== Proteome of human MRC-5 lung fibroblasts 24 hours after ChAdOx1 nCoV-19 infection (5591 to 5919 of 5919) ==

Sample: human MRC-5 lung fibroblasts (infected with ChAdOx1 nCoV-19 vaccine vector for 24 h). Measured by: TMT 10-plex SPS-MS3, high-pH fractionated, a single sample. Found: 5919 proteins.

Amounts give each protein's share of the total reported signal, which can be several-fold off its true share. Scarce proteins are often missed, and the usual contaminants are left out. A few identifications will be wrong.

Anaphase-promoting complex subunit 13 (ANAPC13): 7.7 ppm; Ubiquitin carboxyl-terminal hydrolase 12 (USP12): 7.7 ppm; Heparan sulfate glucosamine 3-O-sulfotransferase 6 (HS3ST6): 7.7 ppm; GTP-binding protein Rit1 (RIT1): 7.7 ppm; Formin-like protein 2 (FMNL2): 7.7 ppm; CXXC-type zinc finger protein 1 (CXXC1): 7.6 ppm; Collectin-10 (COLEC10): 7.6 ppm; Proteasome subunit alpha-type 8 (PSMA8): 7.6 ppm; Lysophospholipase D GDPD1 (GDPD1): 7.6 ppm; WASH complex subunit 2A (WASHC2A): 7.6 ppm; Phagosome assembly factor 1 (PHAF1): 7.6 ppm; E3 ubiquitin-protein ligase RNF10 (RNF10): 7.6 ppm; Katanin p60 ATPase-containing subunit A1 (KATNA1): 7.5 ppm; Cell cycle checkpoint protein RAD1 (RAD1): 7.5 ppm; Angiopoietin-1 (ANGPT1): 7.5 ppm; Aldo-keto reductase family 1 member C2 (AKR1C2): 7.5 ppm; Transmembrane protein with metallophosphoesterase domain (TMPPE): 7.5 ppm; ATP-binding cassette sub-family D member 2 (ABCD2): 7.4 ppm; Ubiquitin domain-containing protein 1 (UBTD1): 7.4 ppm; Transmembrane protein 248 (TMEM248): 7.4 ppm; Methionyl-tRNA formyltransferase, mitochondrial (MTFMT): 7.4 ppm; Protein FRG1 (FRG1): 7.4 ppm; Zinc finger and SCAN domain-containing protein 18 (ZSCAN18): 7.4 ppm; Sodium channel and clathrin linker 1 (SCLT1): 7.4 ppm; ATP-dependent RNA helicase DDX51 (DDX51): 7.4 ppm.
Galectin-related protein (LGALSL): 7.4 ppm; Terminal uridylyltransferase 4 (TUT4): 7.4 ppm; S phase cyclin A-associated protein in the endoplasmic reticulum (SCAPER): 7.3 ppm; Thrombospondin-4 (THBS4): 7.3 ppm; Transcription initiation factor TFIID subunit 6 (TAF6): 7.3 ppm; Proline-rich protein 12 (PRR12): 7.3 ppm; Transmembrane protein 98 (TMEM98): 7.3 ppm; Cytochrome c oxidase subunit 6A1, mitochondrial (COX6A1): 7.3 ppm; Protein strawberry notch homolog 2 (SBNO2): 7.2 ppm; Lysine-specific demethylase 5C (KDM5C): 7.2 ppm; E3 ubiquitin-protein transferase RMND5A (RMND5A): 7.2 ppm; Bridge-like lipid transfer protein family member 1 (BLTP1): 7.2 ppm; Serine/threonine-protein kinase 38-like (STK38L): 7.2 ppm; Transcription factor HIVEP2 (HIVEP2): 7.2 ppm; 18S rRNA aminocarboxypropyltransferase (TSR3): 7.1 ppm; Man(5)GlcNAc(2)-PP-dolichol translocation protein RFT1 (RFT1): 7.1 ppm; MAP/microtubule affinity-regulating kinase 4 (MARK4): 7.1 ppm; Mitogen-activated protein kinase 11 (MAPK11): 7.1 ppm; Protein tyrosine phosphatase type IVA 1 (PTP4A1): 7.1 ppm; 8-oxo-dGDP phosphatase NUDT18 (NUDT18): 7.1 ppm; Golgi reassembly-stacking protein 1 (GORASP1): 7 ppm; Ubiquitin carboxyl-terminal hydrolase 38 (USP38): 7 ppm; RANBP2-like and GRIP domain-containing protein 5/6 (RGPD5): 7 ppm; Forkhead box protein F1 (FOXF1): 7 ppm; Chondroitin sulfate N-acetylgalactosaminyltransferase 1 (CSGALNACT1): 7 ppm.
SH2 domain-containing adapter protein B (SHB): 7 ppm; High mobility group protein 20A (HMG20A): 7 ppm; Cytoplasmic tRNA 2-thiolation protein 1 (CTU1): 7 ppm; HIRA-interacting protein 3 (HIRIP3): 6.9 ppm; Mediator of RNA polymerase II transcription subunit 9 (MED9): 6.9 ppm; Cingulin (CGN): 6.9 ppm; Microtubule-associated protein 9 (MAP9): 6.9 ppm; Sorting nexin-11 (SNX11): 6.9 ppm; Sushi repeat-containing protein SRPX2 (SRPX2): 6.9 ppm; Nucleosome-remodeling factor subunit BPTF (BPTF): 6.8 ppm; Dysferlin (DYSF): 6.8 ppm; DNA excision repair protein ERCC-6-like (ERCC6L): 6.7 ppm; Solute carrier family 15 member 4 (SLC15A4): 6.7 ppm; D-2-hydroxyglutarate dehydrogenase, mitochondrial (D2HGDH): 6.7 ppm; BBSome complex member BBS4 (BBS4): 6.7 ppm; Olfactomedin-like protein 3 (OLFML3): 6.7 ppm; Membrane protein FAM174A (FAM174A): 6.7 ppm; Very low-density lipoprotein receptor (VLDLR): 6.7 ppm; Semaphorin-7A (SEMA7A): 6.7 ppm; Bcl-2-like protein 1 (BCL2L1): 6.6 ppm; Mediator of RNA polymerase II transcription subunit 18 (MED18): 6.6 ppm; Rho-related GTP-binding protein RhoQ (RHOQ): 6.6 ppm; Probable protein phosphatase 1N (PPM1N): 6.6 ppm; WD repeat and HMG-box DNA-binding protein 1 (WDHD1): 6.6 ppm; Protein ARV1 (ARV1): 6.6 ppm.
von Willebrand factor (VWF): 6.6 ppm; Protein FAM171A1 (FAM171A1): 6.6 ppm; Zinc finger protein 732 (ZNF732): 6.6 ppm; Ubiquitin carboxyl-terminal hydrolase 30 (USP30): 6.6 ppm; TELO2-interacting protein 1 homolog (TTI1): 6.5 ppm; Uncharacterized protein C20orf96 (C20orf96): 6.5 ppm; RING-type E3 ubiquitin-protein ligase PPIL2 (PPIL2): 6.5 ppm; Protocadherin gamma-B3 (PCDHGB3): 6.5 ppm; Mediator of RNA polymerase II transcription subunit 12 (MED12): 6.4 ppm; Beta-catenin-interacting protein 1 (CTNNBIP1): 6.4 ppm; Casein kinase I isoform epsilon (CSNK1E): 6.4 ppm; Gamma-aminobutyric acid receptor-associated protein-like 1 (GABARAPL1): 6.4 ppm; Cilia- and flagella-associated protein 298 (CFAP298): 6.4 ppm; Solute carrier family 35 member G2 (SLC35G2): 6.4 ppm; Ribonucleoprotein PTB-binding 2 (RAVER2): 6.3 ppm; Zinc finger protein 787 (ZNF787): 6.3 ppm; Zinc finger protein 521 (ZNF521): 6.3 ppm; Oxidized low-density lipoprotein receptor 1 (OLR1): 6.3 ppm; Zinc finger protein 415 (ZNF415): 6.3 ppm; Ribonuclease 4 (RNASE4): 6.3 ppm; Fanconi anemia group I protein (FANCI): 6.2 ppm; Polyhomeotic-like protein 3 (PHC3): 6.2 ppm; Polyphosphoinositide phosphatase (FIG4): 6.2 ppm; U5 small nuclear ribonucleoprotein TSSC4 (TSSC4): 6.2 ppm; Ribose-5-phosphate isomerase (RPIA): 6.1 ppm.
Microphthalmia-associated transcription factor (MITF): 6.1 ppm; Centrosomal protein of 89 kDa (CEP89): 6.1 ppm; NK-tumor recognition protein (NKTR): 6.1 ppm; Serine/threonine-protein phosphatase 6 regulatory ankyrin repeat subunit B (ANKRD44): 6 ppm; Homeobox protein ARX (ARX): 6 ppm; Fibroblast growth factor 1 (FGF1): 6 ppm; Histone-lysine N-methyltransferase NSD3 (NSD3): 6 ppm; B2 bradykinin receptor (BDKRB2): 6 ppm; Insulin-like growth factor-binding protein 3 (IGFBP3): 6 ppm; Intraflagellar transport protein 43 homolog (IFT43): 6 ppm; TNF receptor-associated factor 6 (TRAF6): 5.9 ppm; Ectonucleoside triphosphate diphosphohydrolase 4 (ENTPD4): 5.9 ppm; Solute carrier family 23 member 2 (SLC23A2): 5.9 ppm; Calcium-responsive transactivator (SS18L1): 5.9 ppm; 1-acyl-sn-glycerol-3-phosphate acyltransferase beta (AGPAT2): 5.9 ppm; Replication factor C subunit 3 (RFC3): 5.9 ppm; BRCA2-interacting transcriptional repressor EMSY (EMSY): 5.9 ppm; 3-hydroxy-3-methylglutaryl-CoA lyase, cytoplasmic (HMGCLL1): 5.9 ppm; CMP-N-acetylneuraminate-beta-galactosamide-alpha-2,3-sialyltransferase 2 (ST3GAL2): 5.9 ppm; Cyclin-dependent kinase 20 (CDK20): 5.9 ppm; DNA methyltransferase 1-associated protein 1 (DMAP1): 5.9 ppm; StAR-related lipid transfer protein 9 (STARD9): 5.8 ppm; Centrosome-associated protein 350 (CEP350): 5.8 ppm; Arginine-hydroxylase NDUFAF5, mitochondrial (NDUFAF5): 5.8 ppm; Zinc finger protein 687 (ZNF687): 5.8 ppm.
LYR motif-containing protein 4 (LYRM4): 5.8 ppm; Short stature homeobox protein 2 (SHOX2): 5.8 ppm; C-C motif chemokine 2 (CCL2): 5.7 ppm; Glucagon-like peptide 1 receptor (GLP1R): 5.7 ppm; Mitogen-activated protein kinase kinase kinase kinase 2 (MAP4K2): 5.7 ppm; Transmembrane and coiled-coil domain-containing protein 4 (TMCO4): 5.7 ppm; 28S rRNA (cytosine(4447)-C(5))-methyltransferase (NOP2): 5.7 ppm; Thioredoxin reductase 3 (TXNRD3): 5.6 ppm; Retinol dehydrogenase 13 (RDH13): 5.6 ppm; Cysteine protease ATG4A (ATG4A): 5.6 ppm; Large ribosomal subunit protein uL10m (MRPL10): 5.6 ppm; Ubiquitin-associated domain-containing protein 2 (UBAC2): 5.6 ppm; DDB1- and CUL4-associated factor 10 (DCAF10): 5.5 ppm; Cdc42 effector protein 2 (CDC42EP2): 5.4 ppm; Bromodomain-containing protein 2 (BRD2): 5.4 ppm; Protein fantom (RPGRIP1L): 5.4 ppm; CKLF-like MARVEL transmembrane domain-containing protein 6 (CMTM6): 5.4 ppm; Volume-regulated anion channel subunit LRRC8E (LRRC8E): 5.4 ppm; ATP-binding cassette sub-family B member 6 (ABCB6): 5.4 ppm; Eukaryotic translation initiation factor 5A-2 (EIF5A2): 5.4 ppm; Fibulin-2 (FBLN2): 5.4 ppm; Tetraspanin-3 (TSPAN3): 5.4 ppm; Spindlin interactor and repressor of chromatin-binding protein (SPINDOC): 5.4 ppm; E3 ubiquitin-protein ligase RING1 (RING1): 5.3 ppm; NADH dehydrogenase [ubiquinone] 1 alpha subcomplex assembly factor 3 (NDUFAF3): 5.3 ppm.
RNA-binding protein with multiple splicing 2 (RBPMS2): 5.3 ppm; Interferon gamma receptor 1 (IFNGR1): 5.3 ppm; Dynamin-3 (DNM3): 5.3 ppm; Dual specificity protein phosphatase 10 (DUSP10): 5.3 ppm; Insulin-like growth factor-binding protein 6 (IGFBP6): 5.2 ppm; Oxysterol-binding protein-related protein 6 (OSBPL6): 5.2 ppm; Ensconsin (MAP7): 5.2 ppm; Polyamine deacetylase HDAC10 (HDAC10): 5.2 ppm; Gametogenetin-binding protein 2 (GGNBP2): 5.2 ppm; Mucolipin-1 (MCOLN1): 5.2 ppm; Replication factor C subunit 1 (RFC1): 5.2 ppm; Microtubule-associated serine/threonine-protein kinase 3 (MAST3): 5.1 ppm; Membrane-associated phosphatidylinositol transfer protein 3 (PITPNM3): 5.1 ppm; Disheveled-associated activator of morphogenesis 1 (DAAM1): 5.1 ppm; Trans-Golgi network integral membrane protein 2 (TGOLN2): 5 ppm; Mitoguardin 2 (MIGA2): 5 ppm; Serine/threonine-protein phosphatase PP1-gamma catalytic subunit (PPP1CC): 5 ppm; Protein transport protein Sec31B (SEC31B): 5 ppm; Vang-like protein 1 (VANGL1): 5 ppm; E3 SUMO-protein ligase PIAS2 (PIAS2): 4.9 ppm; CTD nuclear envelope phosphatase 1 (CTDNEP1): 4.8 ppm; CLIP-associating protein 1 (CLASP1): 4.8 ppm; Hephaestin (HEPH): 4.7 ppm; Synaptosomal-associated protein 25 (SNAP25): 4.7 ppm; HCLS1-associated protein X-1 (HAX1): 4.7 ppm.
Platelet-derived growth factor C (PDGFC): 4.7 ppm; Pre-mRNA-splicing factor SLU7 (SLU7): 4.7 ppm; Exopolyphosphatase PRUNE1 (PRUNE1): 4.7 ppm; Prostaglandin E synthase (PTGES): 4.6 ppm; Ligand-dependent corepressor (LCOR): 4.6 ppm; Integrator complex subunit 8 (INTS8): 4.5 ppm; Microtubule-associated protein 1 light chain 3 beta 2 (MAP1LC3B2): 4.5 ppm; Transient receptor potential cation channel subfamily V member 4 (TRPV4): 4.5 ppm; Ras-related GTP-binding protein D (RRAGD): 4.5 ppm; Rab11 family-interacting protein 2 (RAB11FIP2): 4.5 ppm; Protein NDRG4 (NDRG4): 4.5 ppm; Polypyrimidine tract-binding protein 2 (PTBP2): 4.5 ppm; Protein rogdi homolog (ROGDI): 4.4 ppm; Low-density lipoprotein receptor-related protein 1B (LRP1B): 4.4 ppm; Rho family-interacting cell polarization regulator 2 (RIPOR2): 4.4 ppm; Neurocalcin-delta (NCALD): 4.4 ppm; Discoidin, CUB and LCCL domain-containing protein 1 (DCBLD1): 4.4 ppm; cGMP-dependent protein kinase 2 (PRKG2): 4.3 ppm; Serine incorporator 5 (SERINC5): 4.3 ppm; Protein HEXIM1 (HEXIM1): 4.3 ppm; Nuclear valosin-containing protein-like (NVL): 4.3 ppm; Ankyrin repeat and SOCS box protein 1 (ASB1): 4.3 ppm; Tyrosine-protein kinase receptor Tie-1 (TIE1): 4.3 ppm; Casein kinase I isoform alpha (CSNK1A1): 4.2 ppm; Proline and serine-rich protein 2 (PROSER2): 4.2 ppm.
Kelch-like protein 36 (KLHL36): 4.2 ppm; Syntaxin-1B (STX1B): 4.2 ppm; Bridge-like lipid transfer protein family member 3A (BLTP3A): 4.2 ppm; Protein Wnt-2 (WNT2): 4.2 ppm; Serine/threonine-protein kinase tousled-like 1 (TLK1): 4.1 ppm; Solute carrier family 35 member C2 (SLC35C2): 4.1 ppm; Aldo-keto reductase family 1 member D1 (AKR1D1): 4.1 ppm; Coagulation factor X (F10): 4.1 ppm; Protein C-mannosyl-transferase DPY19L3 (DPY19L3): 4.1 ppm; Fibroblast growth factor receptor 2 (FGFR2): 4.1 ppm; NF-kappa-B inhibitor-like protein 1 (NFKBIL1): 4.1 ppm; Centrosome-associated protein CEP250 (CEP250): 4 ppm; BTB/POZ domain-containing protein 10 (BTBD10): 3.9 ppm; Coiled-coil domain-containing protein 102A (CCDC102A): 3.9 ppm; 5-phosphohydroxy-L-lysine phospho-lyase (PHYKPL): 3.9 ppm; Citron Rho-interacting kinase (CIT): 3.9 ppm; Death domain-containing protein CRADD (CRADD): 3.9 ppm; WD repeat, SAM and U-box domain-containing protein 1 (WDSUB1): 3.9 ppm; Transmembrane protein 50B (TMEM50B): 3.8 ppm; E3 ubiquitin-protein ligase Praja-1 (PJA1): 3.8 ppm; FERM and PDZ domain-containing protein 1 (FRMPD1): 3.8 ppm; Rho-related GTP-binding protein RhoJ (RHOJ): 3.8 ppm; Roquin-2 (RC3H2): 3.8 ppm; Rac GTPase-activating protein 1 (RACGAP1): 3.7 ppm; Ephrin type-B receptor 3 (EPHB3): 3.7 ppm.
AT-rich interactive domain-containing protein 4B (ARID4B): 3.7 ppm; E3 ubiquitin-protein ligase makorin-1 (MKRN1): 3.6 ppm; Meiosis regulator and mRNA stability factor 1 (MARF1): 3.6 ppm; Lysine-specific demethylase RSBN1L (RSBN1L): 3.6 ppm; Nurim (NRM): 3.5 ppm; Adenylate cyclase type 6 (ADCY6): 3.5 ppm; Splicing factor C9orf78 (C9orf78): 3.4 ppm; Cyclin-dependent kinase 11A (CDK11A): 3.4 ppm; Ras-related protein Rab-6B (RAB6B): 3.4 ppm; AarF domain-containing protein kinase 1 (ADCK1): 3.4 ppm; V-set and transmembrane domain-containing protein 4 (VSTM4): 3.4 ppm; Small nuclear ribonucleoprotein F (SNRPF): 3.4 ppm; Eukaryotic translation initiation factor 2-alpha kinase 3 (EIF2AK3): 3.3 ppm; Monocyte differentiation antigen CD14 (CD14): 3.3 ppm; CDK5 and ABL1 enzyme substrate 1 (CABLES1): 3.3 ppm; Trimethyllysine dioxygenase, mitochondrial (TMLHE): 3.3 ppm; Zinc finger MYM-type protein 2 (ZMYM2): 3.3 ppm; AP-4 complex accessory subunit RUSC2 (RUSC2): 3.3 ppm; Aldehyde dehydrogenase 1A1 (ALDH1A1): 3.2 ppm; Pygopus homolog 1 (PYGO1): 3.2 ppm; DNA polymerase kappa (POLK): 3.1 ppm; Bis(5'-adenosyl)-triphosphatase ENPP4 (ENPP4): 3.1 ppm; Alsin (ALS2): 3.1 ppm; SKI family transcriptional corepressor 1 (SKOR1): 3 ppm; ATP-binding cassette sub-family C member 10 (ABCC10): 3 ppm.
NADH-ubiquinone oxidoreductase chain 1 (MT-ND1): 3 ppm; GPI ethanolamine phosphate transferase 3, catalytic subunit (PIGO): 3 ppm; Ras-related protein Rab-27B (RAB27B): 3 ppm; Formin-like protein 1 (FMNL1): 2.9 ppm; Mechanosensitive cation channel TMEM63A (TMEM63A): 2.9 ppm; Mitotic spindle assembly checkpoint protein MAD2A (MAD2L1): 2.9 ppm; LETM1 domain-containing protein 1 (LETMD1): 2.9 ppm; [Pyruvate dehydrogenase (acetyl-transferring)] kinase isozyme 2, mitochondrial (PDK2): 2.9 ppm; E3 ubiquitin-protein ligase PDZRN3 (PDZRN3): 2.9 ppm; Lysosome membrane protein 2 (SCARB2): 2.9 ppm; Diacylglycerol kinase epsilon (DGKE): 2.9 ppm; Plastin-2 (LCP1): 2.8 ppm; Inositol hexakisphosphate and diphosphoinositol-pentakisphosphate kinase 1 (PPIP5K1): 2.8 ppm; Actin-related protein 6 (ACTR6): 2.8 ppm; NHS-like protein 1 (NHSL1): 2.8 ppm; Speckle-type POZ protein (SPOP): 2.8 ppm; Hereditary hemochromatosis protein (HFE): 2.8 ppm; Proline-rich protein 14 (PRR14): 2.8 ppm; A disintegrin and metalloproteinase with thrombospondin motifs 15 (ADAMTS15): 2.7 ppm; Protocadherin gamma-A6 (PCDHGA6): 2.7 ppm; Pre-mRNA-splicing factor 38A (PRPF38A): 2.7 ppm; Zinc finger protein 407 (ZNF407): 2.7 ppm; Rho GTPase-activating protein SYDE2 (SYDE2): 2.7 ppm; Homeobox protein Hox-B6 (HOXB6): 2.6 ppm; WD and tetratricopeptide repeats protein 1 (WDTC1): 2.6 ppm.
Coiled-coil domain-containing protein 85B (CCDC85B): 2.6 ppm; Transcription intermediary factor 1-alpha (TRIM24): 2.6 ppm; Bcl-2-related ovarian killer protein (BOK): 2.6 ppm; 5'-AMP-activated protein kinase catalytic subunit alpha-2 (PRKAA2): 2.5 ppm; Tetratricopeptide repeat protein 19, mitochondrial (TTC19): 2.5 ppm; Ribonuclease 3 (DROSHA): 2.5 ppm; Zinc finger and BTB domain-containing protein 4 (ZBTB4): 2.4 ppm; RNA-binding protein 4B (RBM4B): 2.4 ppm; Protein MMP24OS (MMP24OS): 2.3 ppm; Actin, cytoplasmic 2 (ACTG1): 2.3 ppm; Enhancer of filamentation 1 (NEDD9): 2.3 ppm; Tubby protein homolog (TUB): 2.2 ppm; Peroxisome assembly protein 26 (PEX26): 2.2 ppm; Tripartite motif-containing protein 14 (TRIM14): 2.2 ppm; Synaptogyrin-1 (SYNGR1): 2.2 ppm; Protein unc-93 homolog B1 (UNC93B1): 2.2 ppm; ORC ubiquitin ligase 1 (OBI1): 2.1 ppm; 2-(3-amino-3-carboxypropyl)histidine synthase subunit 2 (DPH2): 2.1 ppm; Mitochondrial amidoxime-reducing component 1 (MTARC1): 2.1 ppm; Adenylosuccinate synthetase isozyme 1 (ADSS1): 2.1 ppm; Pre-mRNA cleavage complex 2 protein Pcf11 (PCF11): 2.1 ppm; Atypical kinase COQ8B, mitochondrial (COQ8B): 2 ppm; Vacuolar protein sorting-associated protein 29 (VPS29): 2 ppm; Nck-associated protein 5-like (NCKAP5L): 2 ppm; G1/S-specific cyclin-D2 (CCND2): 1.9 ppm.
Serine/threonine-protein kinase WNK4 (WNK4): 1.9 ppm; Creatine kinase S-type, mitochondrial (CKMT2): 1.9 ppm; Zinc finger HIT domain-containing protein 2 (ZNHIT2): 1.8 ppm; Protein moonraker (KIAA0753): 1.8 ppm; Ankyrin repeat domain-containing protein 13D (ANKRD13D): 1.8 ppm; Kinesin-like protein KIF3C (KIF3C): 1.8 ppm; Pleckstrin homology domain-containing family F member 1 (PLEKHF1): 1.7 ppm; Oxysterol-binding protein-related protein 10 (OSBPL10): 1.7 ppm; CREB-binding protein (CREBBP): 1.6 ppm; Serine/threonine-protein kinase VRK3 (VRK3): 1.6 ppm; Nucleus accumbens-associated protein 2 (NACC2): 1.5 ppm; Protein broad-minded (TBC1D32): 1.4 ppm; Armadillo repeat-containing X-linked protein 4 (ARMCX4): 1.3 ppm; Desmin (DES): 1.3 ppm; Palmitoyltransferase ZDHHC13 (ZDHHC13): 1.3 ppm; SWI/SNF-related matrix-associated actin-dependent regulator of chromatin subfamily D member 1 (SMARCD1): 1.2 ppm; Macrophage colony-stimulating factor 1 (CSF1): 1.2 ppm; Apolipoprotein E (APOE): 1.2 ppm; Serine protease HTRA2, mitochondrial (HTRA2): 1.1 ppm; F-box/WD repeat-containing protein 1A (BTRC): 1.1 ppm; Tyrosine-protein kinase Fyn (FYN): 1.1 ppm; Kalirin (KALRN): 1.1 ppm; Reduced folate transporter (SLC19A1): 1.1 ppm; TRPM8 channel-associated factor 2 (TCAF2): 1 ppm; Chromodomain Y-like protein (CDYL): 1 ppm.
Protein FAM171B (FAM171B): 1 ppm; Tumor protein p53-inducible nuclear protein 2 (TP53INP2): 0.89 ppm; E3 ubiquitin-protein ligase SH3RF3 (SH3RF3): 0.8 ppm; Ras-related protein Rap-2a (RAP2A): 0.65 ppm.